# Escherichia coli fadH – 2,4-dienoyl-CoA reductase [(2E)-enoyl-CoA-producing]

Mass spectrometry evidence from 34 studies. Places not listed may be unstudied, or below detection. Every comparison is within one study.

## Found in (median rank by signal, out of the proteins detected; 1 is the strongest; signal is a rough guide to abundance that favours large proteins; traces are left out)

* cultured cells (Escherichia coli with Piromyces finnis)  #370 of 1600 (1 study)
* biofilm  #880 of 2100 (2 studies, 680 to 1100)
* cultured cells  #1100 of 1900 (26 studies, middle half 730 to 1300)
* cultured cells (Escherichia coli with Escherichia phage hildybeyeler)  #1400 of 2400 (1 study)

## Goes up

* Escherichia coli K-12 cells growing in LB | 90 min outgrowth vs stationary phase (0 min) | 5.8-fold (n=2)
* Escherichia coli K-12 cultures grown in LB | carbon starvation (4 h in M9 salts without carbon) vs exponential growth in LB | 10-fold (n=2)
* Escherichia coli K-12 DH5α cells grown in M9LB medium | early stationary phase vs exponential phase | 1.4-fold (n=3)
* Escherichia coli K-12 cultures | reduced CM-AMP1 (sub-lethal) vs untreated | 17-fold (n=5)
* engineered formatotrophic Escherichia coli K4 strains carrying the mevalonate pathway plasmid | K4M* strain vs K4e parental strain, during mevalonate production | 2.9-fold (n=4)
* engineered formatotrophic Escherichia coli K4 strains carrying the mevalonate pathway plasmid | evolved K4Me1 vs K4e parental strain, during mevalonate production | 3.7-fold (n=4)
* engineered formatotrophic Escherichia coli K4 strains | evolved K4Me2 vs K4e parental strain | 1.8-fold (n=3)
* Escherichia coli BW25113 cells grown in Mueller Hinton broth, exponential phase | tolC ybjP double deletion vs wild type, exponential phase | 1.5-fold (n=3)

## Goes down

* Escherichia coli cells | pta mutant vs wild type | 2.9-fold (n=3)
* Escherichia coli K12 cells recovered from titanium discs after 24 h | nanopillar surface NW-850-5 vs smooth titanium control surface | 1.9-fold (n=3)
* Escherichia coli K-12 MG1655 cells grown in Gutnick minimal medium and nitrogen-starved for 24 h | sdsR deletion vs wild type | 1.7-fold (n=3)
* Escherichia coli K-12 MG1655 cultures | lon E240K suppressor vs rnpA49 parent, both at 30 C | 1.8-fold (n=2)
* Escherichia coli K-12 MG1655 cultures | lon E240K suppressor vs rnpA49 parent, both at 40 C | 1.9-fold (n=2)

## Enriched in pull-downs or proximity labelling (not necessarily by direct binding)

* pull-downs from Escherichia coli MG1655 lysate with His-tag immobilized DXPS | DXPS pull-down vs blank control | 3.4-fold (n=3, technical repeats)